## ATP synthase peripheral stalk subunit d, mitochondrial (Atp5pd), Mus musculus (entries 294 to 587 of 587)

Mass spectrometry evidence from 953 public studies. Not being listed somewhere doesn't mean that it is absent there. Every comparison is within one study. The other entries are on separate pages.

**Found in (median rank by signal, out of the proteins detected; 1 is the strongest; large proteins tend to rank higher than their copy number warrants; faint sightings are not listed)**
- neural progenitor cells | no. 640 of 4000 (2 studies, 370 to 920)
- full-grown oocytes | no. 580 of 3200 (2 studies, 440 to 710)
- hematopoietic stem cells | no. 400 of 1500 (3 studies, 110 to 610)
- intestinal dendritic cells | no. 250 of 580 (1 study)
- lacrimal gland | no. 400 of 1500 (1 study)
- late 2-cell embryo | no. 770 of 5200 (2 studies, 720 to 820)
- ear dermis | no. 470 of 2000 (1 study)
- LLC cells | no. 800 of 5500 (1 study)
- MII oocytes | no. 790 of 5200 (3 studies, 550 to 820)
- mini-oocytes | no. 860 of 6000 (1 study)
- back skin dermis | no. 480 of 1900 (1 study)
- 4-cell embryo | no. 500 of 2000 (3 studies, 430 to 840)
- late 1-cell embryo | no. 800 of 5200 (2 studies, 770 to 840)
- 2-cell embryo | no. 480 of 1800 (2 studies, 460 to 500)
- alveolar type 2 cells | no. 700 of 3700 (1 study)
- mesangial cells | no. 670 of 3500 (1 study)
- cortical projection neurons | no. 430 of 1400 (1 study)
- feces (microbial community with Mus musculus) | no. 200 of 310 (1 study)
- lymph node T cells | no. 980 of 7000 (1 study)
- thoracic aorta | no. 790 of 4400 (2 studies, 320 to 1300)
- B16-F10 cells | no. 1000 of 7400 (1 study)
- inhibitory forebrain neurons | no. 740 of 3800 (1 study)
- mIMCD-3 cells | no. 880 of 5100 (2 studies, 580 to 1200)
- glomerular endothelial cells | no. 780 of 4000 (1 study)
- MC3T3 cells | no. 280 of 480 (1 study)
- blood basophils | no. 770 of 3700 (1 study)
- 1-cell embryo | no. 570 of 2000 (2 studies, 530 to 620)
- synovial fluid cells | no. 720 of 3100 (1 study)
- C2C12 cells | no. 1000 of 6100 (2 studies, 340 to 1700)
- intestinal villus | no. 420 of 1000 (1 study)
- aortic arch | no. 580 of 1900 (2 studies, 490 to 670)
- MEF cells | no. 960 of 5100 (1 study)
- morula | no. 680 of 2400 (4 studies, 220 to 860)
- metaphase II oocytes | no. 560 of 1600 (1 study)
- heart endothelial cells | no. 400 of 820 (1 study)
- macrophages | no. 1000 of 5500 (2 studies, 300 to 1800)
- 8-cell embryo | no. 640 of 1900 (4 studies, 480 to 910)
- induced regulatory T cells | no. 900 of 3800 (1 study)
- T-cell blasts | no. 970 of 4100 (1 study)
- germinal vesicle oocytes | no. 930 of 3800 (2 studies, 590 to 1300)
- naive CD8+ T cells | no. 1100 of 4700 (2 studies, 720 to 1400)
- urine | no. 690 of 2000 (1 study)
- pancreatic ductal adenocarcinoma xenograft (Homo sapiens with Mus musculus) | no. 840 of 2800 (1 study)
- cecal contents (microbial community with Mus musculus) | no. 680 of 1800 (1 study)
- neocortex | no. 1200 of 5100 (1 study)
- rod photoreceptors | no. 550 of 1100 (1 study)
- lung endothelial cells | no. 530 of 900 (1 study)
- liver endothelial cells | no. 1100 of 4100 (1 study)
- podocytes | no. 1300 of 5500 (2 studies, 610 to 2000)
- forebrain excitatory neurons | no. 1200 of 4700 (1 study)
- skeletal muscle endothelial cells | no. 530 of 810 (1 study)
- bone marrow neutrophils | no. 1200 of 4000 (3 studies, 300 to 2500)
- MH22a cells | no. 1500 of 6300 (1 study)
- intestinal crypt (Paneth cell-enriched) | no. 670 of 1000 (1 study)
- hepatocellular carcinoma tumor | no. 720 of 1100 (1 study)
- lung tumor-derived cells | no. 980 of 2000 (1 study)
- tenocytes | no. 1800 of 6200 (1 study)
- cochlea | no. 820 of 1300 (1 study)
- ML-1 cells | no. 1900 of 7000 (1 study)
- CLU177 cells | no. 1600 of 4100 (1 study)
- lung neutrophils | no. 1600 of 4000 (2 studies, 510 to 2800)
- saliva | no. 1500 of 2700 (1 study)
- lineage-negative bone marrow cells | no. 1900 of 4000 (1 study)
- blood myeloid cells | no. 3000 of 6000 (1 study)
- mammary xenograft tumor (Homo sapiens with Mus musculus) | no. 3500 of 8100 (1 study)

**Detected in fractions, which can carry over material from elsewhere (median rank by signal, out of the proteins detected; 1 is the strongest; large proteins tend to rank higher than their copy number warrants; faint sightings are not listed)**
- brain, mitochondria | no. 16 of 2400 (3 studies, 11 to 29)
- hippocampus, autophagic vesicles | no. 17 of 1800 (1 study)
- brain, peptide fraction (molecular weight cut-off filtrate) | no. 11 of 630 (1 study)
- heart, membranes | no. 29 of 3800 (2 studies, 23 to 35)
- GT1-7 cells, mitochondria | no. 28 of 3400 (1 study)
- heart, mitochondria | no. 19 of 890 (16 studies, middle half 14 to 31)
- skeletal muscle, mitochondria | no. 12 of 340 (3 studies, 6 to 28)
- GT1-7 cells, light organelle pellet | no. 44 of 3500 (1 study)
- striatum, synaptic mitochondria | no. 29 of 1000 (1 study)
- kidney tubular epithelial cells, mitochondria | no. 36 of 1400 (1 study)
- cortical neuron soma, soma | no. 74 of 5800 (1 study)
- cerebral cortex, synaptoneurosomes | no. 76 of 5500 (2 studies, 45 to 110)
- kidney, mitochondria | no. 35 of 1100 (2 studies, 24 to 46)
- brain, mitochondrial-derived vesicles | no. 20 of 330 (1 study)
- striatum, synaptic membranes | no. 60 of 2700 (2 studies, 34 to 86)
- kidney, nuclear extract | no. 99 of 7200 (1 study)
- striatum, synaptosomes | no. 110 of 7800 (1 study)
- prefrontal cortex, synaptic membranes | no. 78 of 3100 (1 study)
- hippocampus, synaptosomes | no. 79 of 3100 (5 studies, 32 to 93)
- bone marrow, membranes | no. 140 of 8500 (1 study)
- heart, integral membranes | no. 49 of 1100 (1 study)
- primary hepatocytes, insoluble fraction | no. 70 of 2200 (1 study)
- cerebral cortex, synaptosomes | no. 140 of 8100 (1 study)
- kidney, extracted fraction | no. 74 of 2300 (1 study)
- liver, mitochondria | no. 63 of 1600 (9 studies, middle half 46 to 75)
- brain and spinal cord, myelin | no. 110 of 4400 (1 study)
- synaptosomes | no. 80 of 2300 (2 studies, 78 to 81)
- cortical neuron neurites, neurites | no. 110 of 4500 (1 study)
- inferior colliculus, synaptosome-enriched P2 fraction | no. 120 of 4700 (1 study)
- hippocampus, P2 membrane fraction | no. 95 of 2900 (1 study)
- small intestinal epithelial cells, membranes | no. 140 of 6400 (1 study)
- liver, nuclear extract | no. 150 of 6500 (1 study)
- cerebellum, synaptic membranes | no. 100 of 3000 (1 study)
- cerebellar neurons, axons | no. 63 of 1100 (1 study)
- iKras PDAC cells, OOPS organic phase | no. 99 of 2600 (1 study)
- intestinal organoids, mitochondria | no. 100 of 2700 (1 study)
- brain, synaptoneurosomes | no. 130 of 4300 (1 study)
- brain microvessels, microvascular fragments | no. 200 of 9100 (1 study)
- skeletal muscle, myofibrillar fraction | no. 69 of 1100 (1 study)
- sciatic nerve, myelin | no. 69 of 1000 (1 study)
- retina, membranes | no. 110 of 2600 (2 studies, 51 to 180)
- RAW264.7 cells, extracellular vesicles | no. 71 of 930 (1 study)
- triceps brachii muscle, soluble fraction | no. 63 of 720 (1 study)
- liver, membranes | no. 140 of 3500 (1 study)
- liver, cytoplasm | no. 200 of 6600 (1 study)
- skeletal muscle, soluble fraction | no. 140 of 3100 (1 study)
- retina photoreceptor segments, photoreceptor segments | no. 140 of 3000 (1 study)
- gastrocnemius muscle, soluble fraction | no. 170 of 4300 (1 study)
- brown adipocytes, mitochondria | no. 150 of 3200 (1 study)
- cortical neurons, axons | no. 100 of 1100 (1 study)
- embryonic stem cells, nucleus | no. 260 of 6700 (1 study)
- lung, nuclear extract | no. 290 of 7400 (1 study)
- embryonic stem cells, ribosome pellet | no. 93 of 730 (1 study)
- kidney, integral membranes | no. 150 of 1700 (1 study)
- embryonic stem cells, nuclear extract | no. 220 of 3800 (1 study)
- splenic dendritic cells, intracellular compartment | no. 140 of 1500 (1 study)
- frontal cortex, synaptosomes | no. 200 of 3000 (1 study)
- neocortex, polysomes | no. 160 of 2000 (1 study)
- skeletal muscle, integral membranes | no. 120 of 1100 (1 study)
- spleen, integral membranes | no. 170 of 2200 (1 study)
- neocortex, 80S ribosomes | no. 180 of 2200 (1 study)
- brain, synaptic vesicles | no. 210 of 3100 (1 study)
- brain, myelin | no. 96 of 640 (3 studies, 93 to 200)
- brain, synaptosomes | no. 160 of 1800 (1 study)
- striatum synaptosomes, synaptosomes | no. 200 of 2500 (1 study)
- brown adipose tissue, mitochondria | no. 130 of 1100 (7 studies, 120 to 290)
- hippocampus, synaptic membranes | no. 220 of 2900 (1 study)
- Engelbreth-Holm-Swarm sarcoma, extracellular matrix | no. 180 of 1600 (1 study)
- skeletal muscle, insoluble fraction | no. 190 of 1800 (1 study)
- forebrain, integral membranes | no. 200 of 1900 (1 study)
- adipocytes, extracellular vesicles | no. 190 of 1800 (1 study)
- intestine, integral membranes | no. 210 of 1900 (1 study)
- cerebral cortex, synaptic membranes | no. 160 of 1100 (1 study)
- gonadal white adipocytes, culture medium | no. 400 of 6900 (1 study)
- brain, nucleus | no. 280 of 3100 (1 study)
- spinal cord, insoluble fraction | no. 320 of 3800 (1 study)
- primary hepatocytes, culture medium | no. 290 of 2900 (1 study)
- striatum, extracellular vesicles | no. 150 of 790 (1 study)
- urinary bladder, integral membranes | no. 240 of 1800 (1 study)
- hepatic stellate cells, membranes | no. 350 of 3900 (1 study)
- striatum, crude synaptosomes | no. 160 of 830 (1 study)
- embryonic fibroblasts, membranes | no. 350 of 3700 (1 study)
- tail tendon, soluble fraction | no. 290 of 2600 (1 study)
- hippocampus, FACS-sorted mossy fiber synaptosomes | no. 310 of 2400 (1 study)
- embryonic stem cells, ribosome-associated proteins | no. 170 of 730 (1 study)
- primary myoblasts, cytoplasm | no. 400 of 3800 (1 study)
- pancreas, soluble fraction | no. 440 of 4000 (1 study)
- splenic dendritic cells, plasma membrane | no. 280 of 1400 (1 study)
- heart, decellularized extracellular matrix | no. 400 of 2600 (1 study)
- macrophages, ribosomes | no. 310 of 1400 (1 study)
- lung, insoluble fraction | no. 370 of 2000 (1 study)
- prostate dorsolateral lobe, extracellular matrix | no. 290 of 1200 (1 study)
- lung, integral membranes | no. 390 of 2200 (1 study)
- brain, membranes | no. 530 of 3900 (3 studies, 85 to 590)
- cerebral cortex, synaptic fraction | no. 360 of 1700 (1 study)
- cerebral cortex, cytosol | no. 810 of 8200 (1 study)
- Neuro-2a cells, soluble fraction | no. 320 of 1300 (1 study)
- cortical neurons, membranes | no. 440 of 1900 (1 study)
- bone marrow-derived macrophages, phagosomes | no. 460 of 2100 (1 study)
- embryonic fibroblasts, chromatin gradient fraction 2 | no. 450 of 1900 (1 study)
- RAW264.7 cells, phagosomes | no. 550 of 2800 (1 study)
- induced regulatory T cells, cell surface | no. 530 of 2400 (1 study)
- lung, soluble fraction | no. 480 of 1900 (1 study)
- E0771 LM2 cells, plasma membrane | no. 660 of 3300 (1 study)
- brain, pericentric heterochromatin | no. 610 of 2800 (1 study)
- liver, nucleus | no. 610 of 2800 (1 study)
- embryonic stem cells, cytosol | no. 760 of 3300 (1 study)
- C2C12 cells, cytoplasm | no. 1100 of 6900 (1 study)
- stem cells, chromatin | no. 960 of 4300 (1 study)
- retina outer nuclear layer, outer nuclear layer | no. 820 of 3200 (1 study)
- J774 macrophages, light membranes | no. 850 of 3100 (1 study)
- heart left ventricle, soluble fraction | no. 1300 of 5500 (1 study)

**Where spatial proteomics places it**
- mitochondrion | cortical neurons, kidney, liver, tibialis anterior muscle, E14TG2a cells, RAW264.7 cells

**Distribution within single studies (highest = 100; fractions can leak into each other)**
- heart mitochondria 100, liver mitochondria 43, kidney mitochondria 39, brown adipose tissue mitochondria 9
- blastocyst 100, morula 46, 1-cell embryo 38, 4-cell embryo 38, down to germinal vesicle oocytes 34
- left ventricle 100, right ventricle 97, left atrium 42, right atrium 34
- heart 100, kidney 57, liver 47, telencephalon 40, down to spleen 18
- kidney 100, lung 24, thymus 7, spleen 6
- brain nucleus 100, liver nucleus 31, brain pericentric heterochromatin 30, liver pericentric heterochromatin 2
- skeletal muscle 100, muscle-tendon junction 68, tendon 32
- heart 100, skeletal muscle 32, kidney 22, brain 21, down to spleen 2
- dorsal spinal cord 100, sciatic nerve 27, dorsal root ganglion 26, paw skin 14
- fractions of 4T1 cells: 2800 g pellet 100, blebbisomes 93, motile vesicles 75, large extracellular vesicles 18, down to small extracellular vesicles 1

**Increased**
- blastocysts from C57BL/6J female x PWK/PhJ male mice, cultured in vitro from 8-cell embryos vs full-grown oocytes of C57BL/6J female mice | blastocyst vs full-grown oocyte | 1.6x (n=2)
- brain of C57BL/6J mice | 4 weeks vs 1 week of age | 2.7x (n=9)
- primary CD4+ T cells from mice transduced with an empty vector | CD3/CD28 activation for 48 h vs non-stimulated, empty vector | 1.5x (n=4)
- cochleae of male BALB/c mice vs cochleae of adult male BALB/c mice | neonatal vs normal-hearing adult | 2.8x (n=3)
- mouse embryonic fibroblasts and early iPSC colonies during reprogramming with Yamanaka factors | CYLD-deficient vs wild-type, day 3 of reprogramming | 2.4x (n=3)
- mouse embryonic fibroblasts and early iPSC colonies during reprogramming with Yamanaka factors | CYLD-deficient vs wild-type, day 4 of reprogramming | 1.8x (n=3)
- gastrocnemius muscle of adult male mice | COX10 knockout vs wild type | 1.9x (n=3)
- mini-gut organoids grown from mouse Lgr5+ intestinal stem cells in Matrigel | differentiated enterocyte-like state (Wnt inhibition with IWP-2) vs crypt-like state (Wnt stimulation with CHIR99021) | 1.6x (n=3)
- mini-gut organoids grown in Matrigel from mouse Lgr5+ intestinal stem cells | differentiated (Wnt inhibition, IWP-2) vs crypt-like (Wnt stimulation, CHIR99021) | 1.6x (n=3)
- kidney of C57BL/6J mice | 4 weeks vs 1 week of age | 3x (n=10)
- leukemia stem cell-enriched GFP+Kit+ bone marrow cells from mice transplanted with LSK cells transduced with an oncogene | AML1-ETO-driven vs MLL-AF9-driven leukemia | 1.8x (n=4)
- liver of male C57BL/6 mice | NPLC0393 vs no NPLC0393, both with CCl4 | 1.8x (n=3)
- liver of C57BL/6J mice | 4 weeks vs 1 week of age | 1.6x (n=10)
- mouse lung tumor-derived cells expressing Eml4-Alk variant 3 | lorlatinib vs DMSO | 2x (n=4)
- cultured primary mouse mast cells | IL-4 vs untreated | 1.5x (n=4)
- cultured primary mouse mast cells | IgE and IL-4 vs untreated | 1.9x (n=4)
- sorted blood reticulocytes of mice | Ube2h conditional knockout (Vav1-Cre) vs wild type | 1.4x (n=3)
- subcutaneous white adipose tissue of male C57BL/6J mice | cold (5 °C) vs thermoneutral (30 °C), 3 weeks | 1.7x (n=5)
- superior mesenteric artery of 14-week-old mice | smooth muscle-specific LRP1 knockout vs wild type | 2.4x (n=4)
- triceps muscle of mice | exercise training vs sedentary | 1.5x (n=5)

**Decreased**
- conditioned medium of lethally irradiated mouse 3T3-J2 fibroblast feeder cells | low-quality vs standard-quality feeder layer, medium at 16 h | 3.3x (n=3)
- 3T3-L1 adipocytes differentiated in culture | Lactobacillus reuteri lysate vs untreated, day 8 of differentiation | 1.6x (n=4)
- splenic CD23+ B cells from mice, purified and stimulated in vitro | TLR9 ligand added vs none, in wild-type B cells stimulated with anti-IgM and anti-CD40 | 1.4x (n=4)
- splenic CD23+ B cells from mice, purified and stimulated in vitro | TLR9 ligand added vs none, in Rock1 knockout B cells stimulated with anti-IgM and anti-CD40 | 1.4x (n=4)
- membrane fraction of bone marrow cells from INR leukemic mice co-cultured with bone marrow endothelial cells | Compound 27 Elovl1 inhibitor (7 days) vs vehicle | 7.7x (n=3)
- CD8+ T cells from wild-type mice | CD3/CD28 stimulation for 48 h vs not stimulated, Foxk1 knockout | 1.6x (n=4)
- decellularized extracellular matrix of colon from mice | DSS colitis day 10 vs healthy | 5.8x (n=5)
- EpCAM+ colonic epithelial cells sorted from distal colon of C57BL/6 mice | wild-type C. rodentium-attached cells (6 dpi) vs uninfected | 1.4x (n=3)
- EpCAM+ colonic epithelial cells sorted from distal colon of C57BL/6 mice | CRM12 C. rodentium-attached cells (6 dpi) vs uninfected | 1.3x (n=3)
- in vitro activated cytotoxic T lymphocytes from mouse, maintained in IL-2 | Usp30 knockout vs wild type, IL-2 maintained | 3.9x (n=4)
- in vitro activated cytotoxic T lymphocytes from mouse, maintained in IL-2 | Usp30 knockout vs wild type, both restimulated with anti-CD3 for 4.5 h | 3.2x (n=4)
- in vitro activated cytotoxic T lymphocytes from mouse, maintained in IL-2 | Usp30 knockout vs wild type, both restimulated with anti-CD3 for 4.5 h plus cycloheximide | 3.7x (n=4)
- ribosome-associated proteins enriched by RAPIDASH from mouse E14 embryonic stem cells vs ribosome-containing sucrose cushion pellet from mouse E14 embryonic stem cells | RAPIDASH eluate vs sucrose cushion pellet | 2.2x (n=3)
- ultrapure mitochondria isolated from hearts of 17-week-old mice | Ssbp1 knockout vs control | 1.8x (n=5)
- heart tissue of mice | heterozygous Chchd10 mutant knock-in vs wild type | 2x (n=4)
- Percoll-purified mitochondria from hearts of mice | Tfam knockout vs control | 1.7x (n=2)
- Percoll-purified mitochondria from hearts of mice | Mterf4 knockout vs control | 2.3x (n=4)
- Percoll-purified mitochondria from hearts of mice | Lrpprc knockout vs control | 2.5x (n=3)
- Percoll-purified mitochondria from hearts of mice | Lrpprc knockout vs control at 7 weeks of age | 2.2x (n=4)
- heart tissue of adult mice | transverse aortic constriction (7 days) vs sham surgery (7 days) | 1.3x (n=4)
- heart tissue of mice | Barth syndrome model vs wild type, both given solvent | 2x (n=3)
- NP-40 soluble fraction of left ventricles of 14-17 week old mice | Rbm20 P635L knock-in vs wild type | 1.5x (n=6)
- NP-40 soluble fraction of left ventricles of 14-17 week old mice | Rbm20 R636Q knock-in vs wild type | 1.7x (n=6)
- immortalized bone-marrow-derived macrophages from mice | Pam3CSK4 (100 ng/mL, 6 h) vs untreated | 2.5x (n=3)
- immortalized bone-marrow-derived macrophages from mice | extracellular Kdo2-lipid A (1 ng/mL, 24 h) vs untreated | 1.6x (n=3)
- immortalized bone-marrow-derived macrophages from mice | Pam3CSK4 priming then transfected Kdo2-lipid A vs untreated | 5.1x (n=3)
- immortalized bone-marrow-derived macrophages from mice | Pam3CSK4 priming then transfected lipid IVa vs untreated | 6.6x (n=3)
- kidney of adult mice | unilateral ureteral obstruction vs sham operation | 3.4x (n=5)
- whole lenses of postnatal day 30 C57BL/6J mice vs whole lenses of postnatal day 1 C57BL/6J mice | postnatal day 30 vs postnatal day 1, wild type | 1.5x (n=3)
- liver of C57BL/6N-background mice | Apc/Smad4 intestinal cancer cachexia vs wild-type littermates, males | 1.4x (n=2)
- liver of BALB/c nude mice | SEKI melanoma xenograft cachexia vs tumour-free controls, females | 1.4x (n=2)
- liver of 1-year-old mice | Fbxl4 knockout vs wild type | 1.5x (n=3)
- liver of male C57BL/6 mice | CCl4 vs olive oil control | 1.5x (n=3)
- liver of adult C57BL/6 mice | NRF1 knockout vs control | 1.7x (n=12)
- cytoplasmic fraction of livers from 3-month-old C57BL/6 mice | hepatocyte-specific Atg7 knockout vs control | 2.2x
- cytoplasmic fraction of livers from 3-month-old C57BL/6 mice | hepatocyte Atg7 knockout with p62 S351A vs control | 1.9x
- lung tissue of mice | bleomycin vs saline, in Vcan heterozygous mice | 1.7x (n=3)
- mouse NIH-3T3 fibroblasts | valinomycin vs vehicle | 2.3x (n=3)
- skin of mice | skin incision vs sham | 1.8x (n=3)
- tears of adult female mice | corneal abrasion (18 h) vs basal, in Pax6+/+ mice | 1.6x (n=5)
- 24 h urine collections from adult LRP2(fl/fl);apoE-Cre mice | proximal tubule megalin deletion vs Cre-negative control, before cardiac arrest and CPR | 2.5x (n=2)

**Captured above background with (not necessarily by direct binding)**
- APEX2 proximity-labelling streptavidin pull-downs from mouse C2C12 myoblasts | Twinkle-APEX2 vs empty vector | quantified only in Twinkle-APEX2 (n=3)
- APEX2 proximity-labelling streptavidin pull-downs from mouse C2C12 myoblasts | Twinkle-K320E-APEX2 vs empty vector | quantified only in K320E-APEX2 (n=3)
- BiCAP GFP-trap pull-downs of FAM134B1-Venus fragment complexes from C2C12 myotubes | doxycycline-induced V2 complementation vs no doxycycline | 3.6x (n=4)
- BiCAP GFP-trap pull-downs of FAM134B1-Venus fragment complexes from C2C12 myotubes | FAM134B1/FAM134B2 complex pull-down vs uninduced control | 5.7x (n=4)
- Strep-Tactin pull-downs from short-term expanded primary CD4+ T cells of mice | CD5-OST pull-down vs wild-type control pull-down, not stimulated | 2.5x (n=3)
- Strep-Tactin pull-downs from short-term expanded primary CD4+ T cells of mice | CD5-OST pull-down vs wild-type control pull-down, anti-CD3 and anti-CD4 stimulation for 120 s | 4.2x (n=3)
- anti-FLAG pull-downs from Clpp-knockout mouse embryonic fibroblasts transfected with FLAG-tagged CLPP constructs or empty vector | CLPP-WT-FLAG pull-down vs empty vector pull-down | quantified only in CLPP wild-type (n=3)
- streptavidin pull-downs from biotin-labelled mouse IMCD3 cells | cilia-targeted BioID2 vs BioID2 alone, both wild type | 2.2x (n=6, technical repeats)
- phagosome lumen proximity-labeling pull-downs from immortalized mouse bone marrow-derived macrophages | HRP-coated E. coli phagosome labeling vs unlabeled E. coli control | quantified only in HRP E. coli (n=3)
- streptavidin pull-downs of mitochondrial proximity-labeled proteins from dissociated kidney cells of healthy C57BL/6 mice | photocatalyst CAT-S labeling vs no-catalyst control | 2.3x (n=3)
- antibody-guided proximity-labeling pull-downs from mouse RAW264.7 macrophage cells | SSBP1 antibody vs PABPC1 antibody | 3.1x (n=3)
- nucleic acid affinity pull-downs from lysates of mouse RAW 264.7 macrophages | 5' triphosphate ssRNA vs 5' hydroxyl ssRNA | 160x (n=4)
- sciatic nerve axoplasm of mice, pulled down with biotinylated RNA | B2 SINE 5' fragment RNA pull-down vs biotin-only pull-down | 2.7x (n=3)
- anti-FLAG pull-downs from testis of adult mice | FLAG knock-in pull-down vs control pull-down | quantified only in FLAG knock-in (n=2)

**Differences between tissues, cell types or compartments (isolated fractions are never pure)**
- Mus musculus 4T1 cells | big EVs vs small EVs | quantified only in big EVs (n=3)
- extracellular vesicles from mouse 4T1 breast cancer cells | MoVes vs small EVs | 86x higher (n=3)
- extracellular vesicles from mouse 4T1 breast cancer cells | MoVes vs large EVs | 3.6x higher (n=3)
- Mus musculus | GFP-positive interneurons vs GFP-negative cells, both from sham mice | 1.8x lower (n=6)
- Mus musculus | dorsal spinal cord vs dorsal root ganglia | 3.8x higher (n=6)
- Mus musculus mitochondria | heart vs brown adipose tissue | 12x higher (n=5)
- Mus musculus | heart vs skeletal muscle | 3.2x higher (n=4)
- laser-capture microdissected regions of mouse small intestine | crypt region (Paneth cell-enriched) vs smooth muscle | 3.5x lower (n=3)
- Mus musculus | kidney vs brain | 1.4x higher (n=2)
- Mus musculus nuclear extract | kidney vs liver, ZT7 | 3.7x higher (n=3)
- Mus musculus | abscess vs cortex, 4 days post infection | 2.9x lower (n=3)
- heart tissue of mice | left atrium vs left ventricle | 2.4x lower (n=3)
- Mus musculus mitochondria | liver vs heart | 2.3x lower (n=5)
- hepatocytes sorted by CD73 and E-cadherin from mouse liver | lobule layer 8 vs lobule layer 1 | 1.5x higher (n=5)
- Mus musculus liver | pericentric heterochromatin vs whole nuclei, liver | 13x lower (n=3)
- Mus musculus | lung vs kidney | 4.7x lower (n=3)
- Mus musculus nuclear extract | lung vs liver, ZT7 | 2.2x higher (n=3)
- Mus musculus nuclear extract | lung vs liver, ZT10 | 3x lower (n=3)
- mouse neural stem cells | nucleus vs whole cell input | 1.8x lower (n=4)
- Mus musculus | pDC vs cDC2 | 5.1x higher (n=4)
- Mus musculus | outer nuclear layer vs photoreceptor segments, in control mice | 8.7x lower (n=6)
- heart tissue of mice | right atrium vs right ventricle | 2.8x lower (n=3)
- myosin-heavy-chain-immunolabeled, laser-microdissected skeletal muscle fibers from soleus and tibialis anterior of wild-type mice | type IIx vs type IIb fibers | 1.6x higher (n=13)
- Mus musculus | epithelial cell-enriched fraction vs whole jejunum tissue | 1.7x higher (n=9)
- Mus musculus T-cell blasts | TIS vs parental cell lysate | 4.1x lower (n=3)
- soleus muscle of mice, dissected into parts | tendon vs central muscle | 3x lower (n=4)
- soleus muscle of mice, dissected into parts | tendon vs muscle-tendon junction | 2.2x lower (n=4)

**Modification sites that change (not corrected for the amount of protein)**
- Y150 phosphorylation (Q9DCX2): mouse NMuMG mammary epithelial cells stably expressing the indicated construct | full-length Fgfr2 overexpression vs GFP | quantified only in Fgfr2-FL (n=4)
- Y150 phosphorylation (Q9DCX2): mouse NMuMG mammary epithelial cells stably expressing the indicated construct | Fgfr2 lacking exon 18 overexpression vs GFP | quantified only in Fgfr2-dE18 (n=4)
- Y150 phosphorylation (Q9DCX2): mouse NMuMG mammary epithelial cells stably expressing the indicated construct | Fgfr2 lacking exon 18 fused to Bicc1 vs full-length Fgfr2 fused to Bicc1 | 2.1x higher (n=3)
- Y152 phosphotyrosine (Q9DCX2): mouse NMuMG mammary epithelial cells stably expressing the indicated construct | Fgfr2 lacking exon 18 vs full-length Fgfr2 | 1.5x higher (n=3)